Title: Retreg3 Reticulophagy regulator 3, Mus musculus [Q9CQV4]

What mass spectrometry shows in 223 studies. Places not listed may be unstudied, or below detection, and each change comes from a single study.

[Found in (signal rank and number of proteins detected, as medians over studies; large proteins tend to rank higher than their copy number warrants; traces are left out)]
- gonadal white adipocytes  #1400 of 7600 (1 study)
- hepatoma cells  #1900 of 8600 (1 study)
- intestinal epithelial cells  #2100 of 7300 (1 study)
- visceral adipose tissue  #2600 of 8700 (1 study)
- pancreatic islets  #2500 of 8400 (3 studies, 1700 to 2700)
- subcutaneous adipose tissue  #2600 of 8700 (1 study)
- late 2-cell embryo  #2000 of 5200 (2 studies, 1700 to 2300)
- Neuro-2a cells  #2400 of 7200 (2 studies, 1600 to 3200)
- hippocampal neurons  #2600 of 8000 (1 study)
- neural stem cells  #2400 of 6200 (2 studies, 2100 to 2800)
- glomerulus  #2600 of 6300 (3 studies, 2300 to 5400)
- late 1-cell embryo  #2300 of 5200 (2 studies, 2200 to 2500)
- brain endothelial cells  #2400 of 5500 (3 studies, 1900 to 2600)
- spinal cord macrophages  #3000 of 8400 (1 study)
- activated CD4+ T cells  #2300 of 4800 (1 study)
- ileum  #2600 of 6100 (1 study)
- 1-cell embryo  #1700 of 2500 (1 study)
- mast cells  #2800 of 6600 (1 study)
- hepatocytes  #2500 of 5300 (2 studies, 2100 to 2900)
- granulosa cells  #1900 of 3200 (1 study)
- bone marrow-derived macrophages  #2800 of 6200 (5 studies, 1700 to 3300)
- brown adipose tissue  #2700 of 6000 (4 studies, 2600 to 3200)
- C2C12 cells  #3000 of 7200 (1 study)
- liver  #2700 of 5700 (39 studies, middle half 2300 to 3500)
- MII oocytes  #2600 of 5200 (2 studies, 2400 to 2800)
- tibialis anterior muscle  #2000 of 3000 (1 study)
- proximal colon  #2800 of 5900 (1 study)
- adipose tissue  #2900 of 6500 (1 study)
- liver-recruited macrophages  #2500 of 4600 (1 study)
- primary neurons  #3500 of 9200 (1 study)
- cancer-associated fibroblasts  #2800 of 5500 (1 study)
- distal colon  #2900 of 6000 (1 study)
- oocytes  #2600 of 4700 (2 studies, 2000 to 3200)
- naive CD4+ T cells  #2400 of 3800 (1 study)
- astrocytes  #3100 of 6800 (2 studies, 2400 to 3900)
- pancreas  #3300 of 7400 (2 studies, 2600 to 4000)
- epididymal white adipose tissue  #3200 of 6700 (2 studies)
- cerebellum  #3200 of 6500 (2 studies, 3000 to 3300)
- hypothalamus  #3200 of 6700 (2 studies, 2900 to 3600)
- full-grown oocytes  #2300 of 3400 (1 study)
- primary hepatocytes  #2800 of 4900 (2 studies, 2800 to 2900)
- KP-1 cells  #2400 of 3600 (1 study)
- embryonic stem cells  #3300 of 6400 (5 studies, 1300 to 3800)
- CD8+ T cells  #3400 of 6700 (7 studies, 2900 to 4700)
- KPK cells  #2500 of 3700 (1 study)
- T cells  #3600 of 7400 (1 study)
- liver endothelial cells  #2700 of 4100 (1 study)
- γδT17 cells  #3300 of 6100 (1 study)
- retina  #3500 of 6700 (4 studies, 2200 to 4200)
- subcutaneous white adipose tissue  #3400 of 6100 (3 studies, 2600 to 4000)
- small intestine  #3600 of 6900 (1 study)
- gastric epithelial cells  #2900 of 4400 (1 study)
- bEnd.3 cells  #3200 of 5300 (2 studies, 2800 to 3600)
- MEF cells  #3100 of 5100 (1 study)
- intestine  #3800 of 7600 (3 studies, 2900 to 4700)
- calvarial osteoblasts  #3100 of 4800 (1 study)
- CD4+ T cells  #3800 of 7400 (3 studies, 3700 to 4100)
- heart  #3400 of 5900 (3 studies, 3300 to 4000)
- BMA3.1A7 cells  #3300 of 5500 (1 study)
- colon  #4200 of 8800 (3 studies, 4100 to 5800)
- testis  #4100 of 8400 (3 studies, 1100 to 6300)
- muscle stem cells  #3400 of 5900 (2 studies, 2800 to 4100)
- B cells  #3500 of 6000 (1 study)
- cortical neurons  #3400 of 5800 (2 studies, 3300 to 3500)
- fibroblasts  #4000 of 7900 (1 study)
- activated B cells  #4000 of 7800 (2 studies, 3700 to 4200)
- forebrain  #3900 of 7600 (1 study)
- brain  #3700 of 6800 (14 studies, middle half 2800 to 4200)
- lung  #3900 of 7400 (8 studies, middle half 3400 to 4400)
- nucleus accumbens  #3300 of 5400 (1 study)
- soleus muscle  #3100 of 4500 (2 studies, 2900 to 3200)
- cultured microglia  #3900 of 7000 (1 study)
- J774A.1 cells  #3600 of 5900 (1 study)
- spleen  #4200 of 8100 (7 studies, 1700 to 6200)
- glomeruli  #4600 of 9700 (1 study)
- corpus callosum  #3300 of 5100 (2 studies, 3000 to 3700)
- jejunum  #4100 of 7600 (2 studies, 2900 to 5300)
- hippocampus  #3900 of 6800 (9 studies, middle half 3500 to 4600)
- dentate gyrus  #3300 of 4700 (1 study)
- ovary  #4300 of 7900 (1 study)
- MutuDC cells  #3900 of 6400 (1 study)
- immortalized bone marrow-derived macrophages  #3800 of 6300 (1 study)
- paw skin  #4000 of 6900 (2 studies, 3500 to 4600)
- microglia  #3800 of 6000 (3 studies, 3200 to 3900)
- kidney  #4100 of 7100 (4 studies, 3500 to 5500)
- embryonic fibroblasts  #4100 of 6900 (8 studies, middle half 3300 to 4500)
- sciatic nerve  #4100 of 6700 (2 studies)
- cortex  #4100 of 6700 (1 study)
- IMG microglial cells  #4400 of 7700 (2 studies, 3800 to 5100)
- liver sinusoidal endothelial cells  #4100 of 6500 (1 study)
- BV-2 cells  #4300 of 7100 (2 studies, 4000 to 4600)
- cardiomyocytes  #3800 of 5500 (1 study)
- spleen B cells  #4000 of 5900 (2 studies, 3600 to 4300)
- podocytes  #4400 of 7400 (1 study)
- gonadal adipose tissue  #4200 of 6400 (1 study)
- peritoneal macrophages  #4400 of 6800 (1 study)
- striatum  #4700 of 7800 (3 studies, 3300 to 4700)
- cytotoxic T cells  #4400 of 6800 (3 studies, 4200 to 4500)
- stomach  #4700 of 7700 (2 studies, 4600 to 4900)
- dorsal root ganglion  #5100 of 8800 (2 studies, 5100 to 5200)
- B16-F10 cells  #4800 of 7400 (1 study)
- cerebral cortex  #4700 of 7200 (3 studies, 3400 to 6000)
- Th2 cells  #4700 of 7100 (1 study)
- large intestine  #4900 of 7300 (1 study)
- round spermatids  #4800 of 7000 (1 study)
- thoracic aorta  #5200 of 7900 (1 study)
- spermatogonia  #5100 of 7300 (1 study)
- thalamus  #5800 of 8800 (1 study)

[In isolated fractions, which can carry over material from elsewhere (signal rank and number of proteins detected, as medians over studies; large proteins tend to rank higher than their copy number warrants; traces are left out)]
- bone marrow, membranes  #1000 of 8500 (1 study)
- gonadal white adipocytes, culture medium  #1400 of 6900 (1 study)

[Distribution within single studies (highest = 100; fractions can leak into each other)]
- late 2-cell embryo 100, 4-cell embryo 96, late 1-cell embryo 93, MII oocytes 72, down to blastocyst 31
- fractions of 4T1 cells: blebbisomes 100, motile vesicles 73, 2800 g pellet 63, large extracellular vesicles 41, down to small extracellular vesicles 17

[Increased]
- TLR9 ligand added vs none, in wild-type B cells stimulated with anti-IgM and anti-CD40, in splenic CD23+ B cells from mice, purified and stimulated in vitro: 1.4-fold (n=4)
- Compound 27 Elovl1 inhibitor (7 days) vs vehicle, in membrane fraction of bone marrow cells from INR leukemic mice co-cultured with bone marrow endothelial cells: 1.5-fold (n=3)
- sorafenib vs DMSO, in C2C12 mouse myotubes: 3-fold (n=3)
- wild-type C. rodentium-attached cells (6 dpi) vs uninfected, in EpCAM+ colonic epithelial cells sorted from distal colon of C57BL/6 mice: 1.5-fold (n=3)
- CRM12 C. rodentium-attached cells (6 dpi) vs uninfected, in EpCAM+ colonic epithelial cells sorted from distal colon of C57BL/6 mice: 1.6-fold (n=3)
- CYLD-deficient vs wild-type, day 3 of reprogramming, in mouse embryonic fibroblasts and early iPSC colonies during reprogramming with Yamanaka factors: 1.6-fold (n=3)
- 96 h vs 0 h, in mouse embryonic stem cell-derived gastruloids: 1.5-fold (n=3)
- 6-AN/Cys@ZIF-8 (24 h) vs untreated, in mouse Hepa1-6 hepatoma cells: 2-fold (n=4)
- GLP-1RA vs vehicle, in hypothalamus of male diet-induced obese C57BL/6J mice: 1.6-fold (n=5)
- Foxn1 overexpression vs GFP control, both in normoxia, in cultured mouse keratinocytes co-cultured with dermal fibroblasts: 2.9-fold
- Foxn1 overexpression vs GFP control, both in hypoxia, in cultured mouse keratinocytes co-cultured with dermal fibroblasts: 1.9-fold
- Apc/Smad4 intestinal cancer cachexia vs wild-type littermates, females, in liver of C57BL/6N-background mice: 1.6-fold (n=2)
- Apc/Smad4 intestinal cancer cachexia vs wild-type littermates, males, in liver of C57BL/6N-background mice: 1.6-fold (n=2)
- hepatocyte-specific Atg7 knockout vs control, in cytoplasmic fraction of livers from 3-month-old C57BL/6 mice: 2.7-fold
- hepatocyte Atg7 knockout with p62 S351A vs control, in cytoplasmic fraction of livers from 3-month-old C57BL/6 mice: 2.7-fold
- hepatocyte Atg7 knockout with p62 T352A vs control, in cytoplasmic fraction of livers from 3-month-old C57BL/6 mice: 2.4-fold
- postnatal day 5 vs day 2, in oocytes isolated from mouse ovaries: 2.7-fold (n=6)
- beta-cell Vps41 knockout vs floxed control, in pancreatic islets of female mice: 1.9-fold (n=3)
- round spermatids vs late diplotene spermatocytes, in sorted male germ cells from mouse testis: quantified only in Round spermatids (n=3)

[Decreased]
- 8-cell embryo vs 4-cell embryo, in mouse oocytes and preimplantation embryos: 2-fold (n=3)
- anti-IgM + anti-CD40 (40 h) vs naive, in B cells purified from lymph nodes of adult C57BL/6 mice: 1.6-fold (n=3)
- anti-IgM + anti-CD40 + IL-4 (40 h) vs naive, in B cells purified from lymph nodes of adult C57BL/6 mice: 1.6-fold (n=3)
- anti-IgM + IL-4 (40 h) vs naive, in B cells purified from lymph nodes of adult C57BL/6 mice: 1.5-fold (n=3)
- Ant2 knockout vs wild type, in CD8 T cells from spleen of mice: quantified only in Wild type (n=5)
- medium from Atg7 knockout adipocytes vs medium from wild type adipocytes, both on high-fat diet, in medium conditioned for 24 h by gonadal white adipose tissue adipocytes from high-fat-diet-fed mice: 1.6-fold (n=4)
- LPS (24 h) vs untreated, in immortalized mouse macrophages (wild type): 3.1-fold (n=3)
- LPS (24 h) vs untreated, in MARCKS knockout cells, in immortalized mouse macrophages with CRISPR MARCKS knockout: 5.1-fold (n=3)
- 4 weeks vs 1 week of age, in kidney of C57BL/6J mice: 1.6-fold (n=10)
- Slc33a1 knockout with empty vector vs Slc33a1 cDNA add-back, in Slc33a1 knockout KPK mouse lung cancer cells: 2.8-fold (n=3)
- 24 h 2D culture of primary hepatocytes vs whole liver, in primary hepatocytes isolated from liver of adult male C57BL/6NTac mice and 2D-cultured vs liver of adult male C57BL/6NTac mice: 1.6-fold (n=8)
- retinoic acid (36 h) vs untreated, in in vitro cultured undifferentiated spermatogonia from mouse testis: 1.5-fold (n=3)
- Mov10l1 conditional knockout vs littermate control, in testes of adult mice: 3-fold (n=5)

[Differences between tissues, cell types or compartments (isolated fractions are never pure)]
- MoVes vs small EVs, in extracellular vesicles from mouse 4T1 breast cancer cells: 4.8-fold higher (n=3)
- MoVes vs large EVs, in extracellular vesicles from mouse 4T1 breast cancer cells: 1.5-fold higher (n=3)
- brain capillary fraction vs whole brain lysate, in Mus musculus: 1.6-fold higher (n=4)
- isolated brain endothelial cells vs full brain tissue, in Mus musculus: 1.9-fold higher (n=4)
- villi vs crypts, both pair-fed, in Mus musculus: 1.5-fold higher (n=7)

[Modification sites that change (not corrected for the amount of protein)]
- S26 phosphorylation (Q9CQV4): human ULK1 re-expression vs vector control, both starved in HBSS, in ULK1/ULK2 double knockout mouse embryonic fibroblasts: 1.8-fold lower (n=5)
- S26 phosphorylation (Q9CQV4): 4OHT induction of cRAF-ErT2 (2 h) vs non-induced, both with DMSO, in Erk1-knockout, Erk2-null mouse embryonic stem cells expressing analogue-sensitive Erk2 Q103A and inducible cRAF-ErT2: 1.3-fold higher (n=3)
- S26 phosphorylation (Q9CQV4): long-acting glucagon analogue vs vehicle, chow diet, in liver of mice: 1.8-fold lower (n=4)
- S26 phosphorylation (Q9CQV4): long-acting glucagon analogue vs vehicle, wild type on high-fat diet, in liver of mice: 2-fold lower (n=4)
- S260 phosphorylation (Q9CQV4): 32 °C vs 37 °C, both in 350 mOsm/l medium, in quiescent primary lung fibroblasts from mice, grown to confluence in culture: 1.6-fold higher (n=2)
- S28 phosphorylation (Q9CQV4): HBSS starvation (1 h) vs fed DMEM, in ULK1-re-expressing cells, in ULK1/ULK2 double knockout mouse embryonic fibroblasts: 1.6-fold higher (n=5)
- S28 phosphorylation (Q9CQV4): human ULK1 re-expression vs vector control, both starved in HBSS, in ULK1/ULK2 double knockout mouse embryonic fibroblasts: 16-fold higher (n=5)
- S313 phosphorylation (Q9CQV4): dexamethasone vs untreated, both unstimulated, in mouse 3T3-L1 adipocytes differentiated in culture: 1.6-fold lower (n=4)
- S313 phosphorylation (Q9CQV4): human ULK1 re-expression vs vector control, both starved in HBSS, in ULK1/ULK2 double knockout mouse embryonic fibroblasts: 2-fold lower (n=5)
- S320 phosphorylation (Q9CQV4): dexamethasone vs untreated, both unstimulated, in mouse 3T3-L1 adipocytes differentiated in culture: 1.6-fold lower (n=4)
- S320 phosphorylation (Q9CQV4): human ULK1 re-expression vs vector control, both starved in HBSS, in ULK1/ULK2 double knockout mouse embryonic fibroblasts: 1.8-fold lower (n=5)
- S320 phosphorylation (Q9CQV4): 32 °C vs 37 °C, both in 350 mOsm/l medium, in quiescent primary lung fibroblasts from mice, grown to confluence in culture: 1.3-fold higher (n=2)
- S320 phosphorylation (Q9CQV4): Fgfr2 lacking exon 18 fused to Bicc1 vs full-length Fgfr2 fused to Bicc1, in mouse NMuMG mammary epithelial cells stably expressing the indicated construct: 1.6-fold lower (n=3)
- S436 phosphorylation (Q9CQV4): 32 °C vs 37 °C, both in 350 mOsm/l medium, in quiescent primary lung fibroblasts from mice, grown to confluence in culture: 1.4-fold higher (n=2)
- S436 and/or T440 phosphorylation (Q9CQV4): EPO vs untreated, wild-type JAK2, in mouse Ba/F3 pro-B cells expressing JAK2: 2.7-fold lower (n=4)
- S436 and/or T440 phosphorylation (Q9CQV4): ruxolitinib and EPO vs EPO alone, wild-type JAK2, in mouse Ba/F3 pro-B cells expressing JAK2: 2.4-fold higher (n=4)
- S436 and/or T440 phosphorylation (Q9CQV4): Ybx1 shRNA knockdown vs non-targeting shRNA, in mouse Ba/F3 pro-B cells expressing JAK2 V617F: 1.5-fold higher (n=4)
- T307 phosphorylation (Q9CQV4): EPO vs untreated, wild-type JAK2, in mouse Ba/F3 pro-B cells expressing JAK2: 1.7-fold lower (n=4)
- T307 phosphorylation (Q9CQV4): 32 °C vs 37 °C, both in 350 mOsm/l medium, in quiescent primary lung fibroblasts from mice, grown to confluence in culture: 1.5-fold higher (n=2)
- T440 phosphorylation (Q9CQV4): Fgfr2 lacking exon 18 fused to Bicc1 vs full-length Fgfr2 fused to Bicc1, in mouse NMuMG mammary epithelial cells stably expressing the indicated construct: 2.1-fold lower (n=3)